Proteome of Staphylococcus aureus NCTC 8325 adhered to 3D-printed Ti-6Al-4V alloy (rows 1–229 of 688)

Staphylococcus aureus NCTC 8325 was allowed to attach for 8 h in static, antibiotic-free medium to porous Ti-6Al-4V ELI alloy made by 3D printing, with no further surface treatment. The attached bacteria were scraped off, washed and lysed, and their proteins were measured by label-free mass spectrometry. This untreated alloy surface is the reference for nanotube-coated implants designed to resist bacterial colonization.

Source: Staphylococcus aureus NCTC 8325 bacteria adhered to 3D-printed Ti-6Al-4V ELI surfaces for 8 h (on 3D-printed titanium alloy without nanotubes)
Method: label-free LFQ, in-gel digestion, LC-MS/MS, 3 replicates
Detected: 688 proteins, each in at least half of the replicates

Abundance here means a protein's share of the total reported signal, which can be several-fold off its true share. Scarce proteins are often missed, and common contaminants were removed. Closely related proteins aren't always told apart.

SAOUHSC_01819 Putative universal stress protein SAOUHSC_01819 [Q2FXL6] | 5.5%
SAOUHSC_02381 Ferritin/DPS domain-containing protein [Q2FWB7] | 3%
asp23 Alkaline shock protein 23 [Q2FW66] | 1.8%
SAOUHSC_00634 ABC transporter, substrate-binding protein, putative [Q2G2D8] | 1.7%
rpsE Small ribosomal subunit protein uS5 [Q2FW23] | 1.4%
SAOUHSC_00284 5-nucleotidase, lipoprotein e(P4) family [Q2G170] | 1.2%
pflB Formate acetyltransferase [Q2G1D8] | 1.2%
SAOUHSC_01855 UPF0478 protein SAOUHSC_01855 [Q2G247] | 1.2%
tuf Elongation factor Tu [Q2G0N0] | 1.2%
SAOUHSC_02161 MHC class II analog protein [Q2FWW1] | 1.1%
rplE Large ribosomal subunit protein uL5 [Q2FW18] | 1.1%
ldh2 L-lactate dehydrogenase 2 [Q2G1Y5] | 1.1%
rplY Large ribosomal subunit protein bL25 [Q2G0S0] | 1%
SAOUHSC_02443 Alkaline shock response membrane anchor protein AmaP [Q2FW64] | 1%
gpmA 2,3-bisphosphoglycerate-dependent phosphoglycerate mutase [Q2FVK8] | 0.96%
rpsC Small ribosomal subunit protein uS3 [Q2FW12] | 0.94%
rpsG Small ribosomal subunit protein uS7 [P48940] | 0.9%
SAOUHSC_00717 DM13 domain-containing protein [Q2G2G0] | 0.87%
thrS Threonine--tRNA ligase [Q2FXP7] | 0.83%
SAOUHSC_00795 Glyceraldehyde-3-phosphate dehydrogenase [Q2G032] | 0.82%
rplA Large ribosomal subunit protein uL1 [Q2G0P0] | 0.81%
SAOUHSC_02650 Uncharacterized lipoprotein SAOUHSC_02650 [Q2FVQ2] | 0.79%
rpsD Small ribosomal subunit protein uS4 [Q2FXK6] | 0.77%
SAOUHSC_00086 Diacetyl reductase [(S)-acetoin forming] [Q2G1M1] | 0.75%
rpsK Small ribosomal subunit protein uS11 [Q2FW31] | 0.73%
acpP Acyl carrier protein [Q2FZ51] | 0.7%
rplQ Large ribosomal subunit protein bL17 [Q2FW33] | 0.68%
rpsB Small ribosomal subunit protein uS2 [Q2FZ25] | 0.67%
rpsH Small ribosomal subunit protein uS8 [Q2FW20] | 0.67%
rplB Large ribosomal subunit protein uL2 [P60430] | 0.66%
rplV Large ribosomal subunit protein uL22 [Q2FW11] | 0.66%
SAOUHSC_02366 Fructose-bisphosphate aldolase [Q2FWD3] | 0.64%
rplF Large ribosomal subunit protein uL6 [Q2FW21] | 0.64%
adh Alcohol dehydrogenase [Q2G0G1] | 0.63%
rpoC DNA-directed RNA polymerase subunit beta' [Q2G0N5] | 0.61%
clpL ATP-dependent Clp protease ATP-binding subunit ClpL [Q2FV74] | 0.61%
hpf Ribosome hibernation promotion factor [Q2G055] | 0.61%
rplK Large ribosomal subunit protein uL11 [P0A0F4] | 0.61%
SAOUHSC_02243 Uncharacterized leukocidin-like protein 2 [Q2FWN9] | 0.59%
ftnA Bacterial non-heme ferritin [Q2FWZ8] | 0.59%
fusA Elongation factor G [Q2G0N1] | 0.58%
SAOUHSC_01490 DNA-binding protein HU, putative [Q2FYG2] | 0.57%
rpsQ Small ribosomal subunit protein uS17 [Q2FW15] | 0.55%
rpsI Small ribosomal subunit protein uS9 [Q2FW39] | 0.53%
floA Flotillin-like protein FloA [Q2FXZ9] | 0.5%
eno Enolase [Q2G028] | 0.5%
rpsM Small ribosomal subunit protein uS13 [Q2FW30] | 0.5%
tpx Thiol peroxidase [Q2FXL3] | 0.5%
SAOUHSC_00142 Formate dehydrogenase [Q2G1I1] | 0.49%
sodA Superoxide dismutase [Mn] 1 [P0A0J3] | 0.48%
pgk Phosphoglycerate kinase [Q2G031] | 0.47%
rplO Large ribosomal subunit protein uL15 [P0A0F8] | 0.46%
SAOUHSC_01901 Transaldolase [Q2FXE8] | 0.46%
SAOUHSC_01040 Pyruvate dehydrogenase E1 component subunit alpha [Q2FZG4] | 0.46%
rplS Large ribosomal subunit protein bL19 [Q2FZ42] | 0.44%
rplD Large ribosomal subunit protein uL4 [Q2FW07] | 0.44%
rplM Large ribosomal subunit protein uL13 [Q2FW38] | 0.44%
fda Fructose-bisphosphate aldolase class 1 [Q2FV17] | 0.44%
upp Uracil phosphoribosyltransferase [Q2FWE6] | 0.43%
rpsL Small ribosomal subunit protein uS12 [P0A0H0] | 0.42%
SAOUHSC_01041 Pyruvate dehydrogenase E1 component subunit beta [Q2G2A5] | 0.41%
atpA ATP synthase subunit alpha [Q2FWE8] | 0.41%
SAOUHSC_02425 UPF0457 protein SAOUHSC_02425 [Q2FW79] | 0.41%
lrgB Antiholin-like protein LrgB [P60643] | 0.39%
mqo Probable malate:quinone oxidoreductase [Q2FV16] | 0.39%
SAOUHSC_01337 Transketolase [Q2FYT8] | 0.39%
infC Translation initiation factor IF-3 [Q2FXP9] | 0.38%
rplC Large ribosomal subunit protein uL3 [Q2FW06] | 0.38%
SAOUHSC_01042 Dihydrolipoamide acetyltransferase component of pyruvate dehydrogenase complex [Q2G2A4] | 0.38%
pgi Glucose-6-phosphate isomerase [Q2FZU0] | 0.37%
SAOUHSC_00906 Uncharacterized protein SAOUHSC_00906 [Q2FZT4] | 0.37%
tsf Elongation factor Ts [Q2FZ23] | 0.36%
SAOUHSC_01987 Glucosamine-6-phosphate isomerase [Q2FX90] | 0.36%
SAOUHSC_00536 Branched-chain-amino-acid aminotransferase [Q2G0M4] | 0.35%
SAOUHSC_00113 Aldehyde-alcohol dehydrogenase [Q2G1K9] | 0.33%
rplJ Large ribosomal subunit protein uL10 [Q2G0N9] | 0.33%
SAOUHSC_01043 Dihydrolipoyl dehydrogenase [Q2G2A3] | 0.33%
SAOUHSC_00834 Thioredoxin, putative [Q2G000] | 0.32%
SAOUHSC_01493 Small ribosomal subunit protein bS1 [Q2FYF9] | 0.32%
katA Catalase [Q2FYU7] | 0.31%
SAOUHSC_01869 YtxH domain-containing protein [Q2FXH8] | 0.31%
prsA Foldase protein PrsA [Q2G2S6] | 0.3%
atl Bifunctional autolysin [Q2FZK7] | 0.3%
SAOUHSC_00356 PepSY domain-containing protein [Q2G105] | 0.3%
trxA Thioredoxin [Q2FZD2] | 0.29%
tig Trigger factor [Q2FXQ6] | 0.29%
ftsH ATP-dependent zinc metalloprotease FtsH [Q2G0R0] | 0.29%
hlgC Gamma-hemolysin component C [Q2FVK2] | 0.27%
tdcB L-threonine dehydratase catabolic TdcB [Q2FYJ3] | 0.27%
codY Global transcriptional regulator CodY [Q2FZ27] | 0.27%
tpiA Triosephosphate isomerase [Q2G030] | 0.27%
rpoB DNA-directed RNA polymerase subunit beta [P47768] | 0.27%
deoD Purine nucleoside phosphorylase DeoD-type [Q2FWB8] | 0.27%
clpP ATP-dependent Clp protease proteolytic subunit [Q2G036] | 0.26%
gcvH Glycine cleavage system H protein [Q2FZZ8] | 0.25%
rplT Large ribosomal subunit protein bL20 [Q2FXQ1] | 0.25%
ald1 Alanine dehydrogenase 1 [Q2FYJ2] | 0.25%
ldh1 L-lactate dehydrogenase 1 [Q2G218] | 0.25%
ebh Extracellular matrix-binding protein ebh [Q2FYJ6] | 0.25%
SAOUHSC_01199 3-oxoacyl-[acyl-carrier-protein] reductase [Q2FZ53] | 0.25%
isaB Immunodominant staphylococcal antigen B [Q2FUX3] | 0.25%
mgrA HTH-type transcriptional regulator MgrA [Q2G0B1] | 0.24%
dnaK Chaperone protein DnaK [Q2FXZ2] | 0.23%
argF Ornithine carbamoyltransferase [Q2FUX8] | 0.23%
pyk Pyruvate kinase [Q2FXM9] | 0.22%
SAOUHSC_01867 D-alanine aminotransferase [Q2FXI0] | 0.22%
sodM Superoxide dismutase [Mn/Fe] 2 [Q2G261] | 0.22%
SAOUHSC_01320 Homoserine dehydrogenase [Q2FYV4] | 0.21%
atpF ATP synthase subunit b [Q2G2F8] | 0.21%
ftsZ Cell division protein FtsZ [Q2FZ89] | 0.21%
rplU Large ribosomal subunit protein bL21 [Q2FXS8] | 0.21%
pckA Phosphoenolpyruvate carboxykinase (ATP) [Q2G1W2] | 0.21%
ssaA2 Staphylococcal secretory antigen ssaA2 [Q2G2J2] | 0.21%
rplP Large ribosomal subunit protein uL16 [Q2FW13] | 0.21%
rocA 1-pyrroline-5-carboxylate dehydrogenase [Q2FV67] | 0.21%
sarR HTH-type transcriptional regulator SarR [Q9F0R1] | 0.21%
SAOUHSC_00835 Arsenate reductase [Q2FZZ9] | 0.2%
SAOUHSC_02241 Uncharacterized leukocidin-like protein 1 [Q2FWP0] | 0.2%
rpoA DNA-directed RNA polymerase subunit alpha [Q2FW32] | 0.2%
tarI Ribitol-5-phosphate cytidylyltransferase 1 [Q2G1C0] | 0.2%
SAOUHSC_00371 General stress protein 17M-like domain-containing protein [Q2G0Z0] | 0.19%
rplR Large ribosomal subunit protein uL18 [Q2FW22] | 0.19%
SAOUHSC_01287 Glutamine synthetase [Q2FYY6] | 0.19%
srrA Transcriptional regulatory protein SrrA [Q2FY79] | 0.19%
atpG ATP synthase gamma chain [Q2FWE9] | 0.19%
SAOUHSC_00196 enoyl-CoA hydratase [Q2G1C9] | 0.19%
SAOUHSC_02577 Putative 2-hydroxyacid dehydrogenase SAOUHSC_02577 [Q2FVW4] | 0.19%
infB Translation initiation factor IF-2 [Q2G2D0] | 0.19%
SAOUHSC_01064 Pyruvate carboxylase [Q2G2C1] | 0.18%
SAOUHSC_00937 Oligopeptidase F [Q2G1U3] | 0.18%
SAOUHSC_00074 Periplasmic binding protein, putative [Q2G1N4] | 0.18%
SAOUHSC_02666 DUF4889 domain-containing protein [Q2FVN6] | 0.18%
SAOUHSC_01794 Glyceraldehyde-3-phosphate dehydrogenase [Q2FXP2] | 0.18%
SAOUHSC_01814 UspA domain-containing protein [Q2FXM1] | 0.18%
SAOUHSC_00574 Phosphate acetyltransferase [Q2G0J0] | 0.17%
arcA Arginine deiminase [Q2FUX7] | 0.17%
hlgB Gamma-hemolysin component B [Q2FVK1] | 0.17%
SAOUHSC_02150 Thioredoxin family protein [Q2FWX1] | 0.17%
menB 1,4-dihydroxy-2-naphthoyl-CoA synthase [Q2FZL5] | 0.17%
argG Argininosuccinate synthase [Q2FZU1] | 0.17%
atpD ATP synthase subunit beta [Q2FWF0] | 0.17%
rplN Large ribosomal subunit protein uL14 [Q2FW16] | 0.16%
SAOUHSC_00951 Putative phosphoesterase SAOUHSC_00951 [Q2FZP9] | 0.16%
SAOUHSC_01347 Aconitate hydratase [Q2FYS9] | 0.16%
rpsS Small ribosomal subunit protein uS19 [Q2FW10] | 0.16%
SAOUHSC_00845 UPF0337 protein SAOUHSC_00845 [Q2FZY9] | 0.16%
fhs Formate--tetrahydrofolate ligase [Q2G296] | 0.16%
rplI Large ribosomal subunit protein bL9 [Q2G2T3] | 0.16%
atpH ATP synthase subunit delta [Q2FWE7] | 0.15%
SAOUHSC_00488 Cysteine synthase [Q2G0Q8] | 0.15%
rpsO Small ribosomal subunit protein uS15 [Q2G2Q1] | 0.15%
mntH Divalent metal cation transporter MntH [Q2G2G3] | 0.15%
SAOUHSC_01029 Phosphoenolpyruvate-protein phosphotransferase [Q2FZH5] | 0.15%
SAOUHSC_01868 Putative dipeptidase SAOUHSC_01868 [Q2FXH9] | 0.15%
SAOUHSC_00562 pyridoxal kinase [Q2G0J8] | 0.15%
SAOUHSC_02820 ABC transporter domain-containing protein [Q2FVB4] | 0.15%
prs Ribose-phosphate pyrophosphokinase [Q2G0S2] | 0.14%
SAOUHSC_00716 DoxX family protein [Q2G2G1] | 0.14%
traP Signal transduction protein TRAP [Q2G2F3] | 0.14%
glyQS Glycine--tRNA ligase [Q2FY08] | 0.14%
SAOUHSC_02708 Gamma-hemolysin h-gamma-ii subunit, putative [Q2FVK3] | 0.14%
chdC Coproheme decarboxylase [Q2G0J1] | 0.14%
SAOUHSC_01321 Threonine synthase [Q2FYV3] | 0.14%
guaB Inosine-5'-monophosphate dehydrogenase [Q2G0Y7] | 0.14%
groEL Chaperonin GroEL [Q2FWN4] | 0.14%
fabI Enoyl-[acyl-carrier-protein] reductase [NADPH] FabI [Q2FZQ3] | 0.14%
SAOUHSC_00831 Organic hydroperoxide resistance protein-like [Q2G1T3] | 0.14%
SAOUHSC_00555 Hydrolase, haloacid dehalogenase-like [Q2G0K5] | 0.14%
SAOUHSC_01810 NADP-dependent malic enzyme, putative [Q2FXM5] | 0.13%
SAOUHSC_01801 Isocitrate dehydrogenase [Q2FXN4] | 0.13%
rplX Large ribosomal subunit protein uL24 [Q2FW17] | 0.13%
ackA Acetate kinase [Q2FXL5] | 0.13%
SAOUHSC_01854 Maebl [Q2G245] | 0.13%
SAOUHSC_02363 Putative aldehyde dehydrogenase [Q2FWD6] | 0.13%
ppaC Probable manganese-dependent inorganic pyrophosphatase [Q2FWY1] | 0.13%
serS Serine--tRNA ligase [P95689] | 0.13%
glyA Serine hydroxymethyltransferase [Q2FWE5] | 0.13%
SAOUHSC_02430 ABC transporter periplasmic binding protein, putative [Q2FW75] | 0.13%
asnS Asparagine--tRNA ligase [Q2FYH6] | 0.12%
rpsP Small ribosomal subunit protein bS16 [Q2FZ45] | 0.12%
rplL Large ribosomal subunit protein bL12 [P48860] | 0.12%
rpmC Large ribosomal subunit protein uL29 [Q2FW14] | 0.12%
SAOUHSC_01850 Catabolite control protein A [Q2G295] | 0.12%
pfkA ATP-dependent 6-phosphofructokinase [Q2FXM8] | 0.12%
SAOUHSC_02648 L-lactate permease [Q2FVQ4] | 0.12%
rplW Large ribosomal subunit protein uL23 [Q2FW08] | 0.12%
SAOUHSC_01747 Preprotein translocase, YajC subunit [Q2FXT7] | 0.12%
rocD Ornithine aminotransferase [Q2FZU6] | 0.12%
SAOUHSC_02442 DUF2273 domain-containing protein [Q2FW65] | 0.12%
SAOUHSC_00637 ABC transporter domain-containing protein [Q2G2L2] | 0.12%
SAOUHSC_01605 6-phosphogluconate dehydrogenase, decarboxylating [Q2FY60] | 0.12%
ndk Nucleoside diphosphate kinase [Q2FYG7] | 0.12%
proC Pyrroline-5-carboxylate reductase [Q2FY68] | 0.11%
SAOUHSC_01852 Chorismate mutase domain-containing protein [Q2G248] | 0.11%
deoC Deoxyribose-phosphate aldolase [Q2FWB9] | 0.11%
folD Bifunctional protein FolD [Q2FZJ6] | 0.11%
SAOUHSC_00903 Signal peptidase I [Q2FZT7] | 0.11%
fabZ 3-hydroxyacyl-[acyl-carrier-protein] dehydratase FabZ [Q2FWF5] | 0.11%
secA1 Protein translocase subunit SecA 1 [O06446] | 0.11%
hchA Protein/nucleic acid deglycase HchA [Q2G0M7] | 0.11%
SAOUHSC_01317 NERD domain-containing protein [Q2FYV7] | 0.11%
clpC ATP-dependent Clp protease ATP-binding subunit ClpC [Q2G0P5] | 0.11%
SAOUHSC_00847 ABC transporter, ATP-binding protein, putative [Q2FZY7] | 0.11%
esaA Type VII secretion system accessory factor EsaA [Q2G188] | 0.11%
SAOUHSC_02860 HMG-CoA synthase, putative [Q2FV76] | 0.11%
SAOUHSC_02582 Putative formate dehydrogenase SAOUHSC_02582 [Q2FVV9] | 0.1%
sucC Succinate--CoA ligase [ADP-forming] subunit beta [Q2FZ37] | 0.1%
bipA Large ribosomal subunit assembly factor BipA [Q2G1Y6] | 0.1%
nusA Transcription termination/antitermination protein NusA [Q2G2D2] | 0.1%
clpB Chaperone protein ClpB [Q2FZS8] | 0.1%
SAOUHSC_01815 UPF0173 metal-dependent hydrolase SAOUHSC_01815 [Q2FXM0] | 0.1%
sdrC Serine-aspartate repeat-containing protein C [Q2G0L5] | 0.1%
SAOUHSC_02849 Pyruvate oxidase, putative [Q2FV86] | 0.1%
glmM Phosphoglucosamine mutase [P0C0V7] | 0.099%
recA Protein RecA [Q2FZ09] | 0.099%
hly Alpha-hemolysin [Q2G1X0] | 0.099%
SAOUHSC_01039 Lipoprotein [Q2FZG5] | 0.099%
lrgA Antiholin-like protein LrgA [P72358] | 0.098%
SAOUHSC_01415 VOC domain-containing protein [Q2FYM3] | 0.098%
lysS Lysine--tRNA ligase [Q2G0Q3] | 0.098%
qoxA Probable quinol oxidase subunit 2 [Q2FZJ9] | 0.098%
SAOUHSC_00553 3-hexulose-6-phosphate synthase [Q2G0K7] | 0.097%
ileS Isoleucine--tRNA ligase [Q2FZ82] | 0.097%
SAOUHSC_02581 DUF1641 domain-containing protein [Q2FVW0] | 0.097%
SAOUHSC_01054 UPF0637 protein SAOUHSC_01054 [Q2G2G7] | 0.096%
argH Argininosuccinate lyase [Q2FZU2] | 0.095%
rpsT Small ribosomal subunit protein bS20 [Q2FXY6] | 0.095%
SAOUHSC_02980 Isochorismatase-like domain-containing protein [Q2G220] | 0.095%
rpmA Large ribosomal subunit protein bL27 [Q2FXT0] | 0.093%, detected in 2 of 3

Values are each protein's percentage share of the total signal, not absolute amounts. Stress proteins such as a universal stress protein, alkaline shock protein Asp23 and its membrane anchor AmaP sit near the top, along with iron-storage proteins (a ferritin/Dps-domain protein and FtnA) and many ribosomal subunits. Fermentation enzymes (formate acetyltransferase PflB, lactate dehydrogenase and alcohol dehydrogenase) have sizeable shares, which fits growth in static culture where oxygen is limited.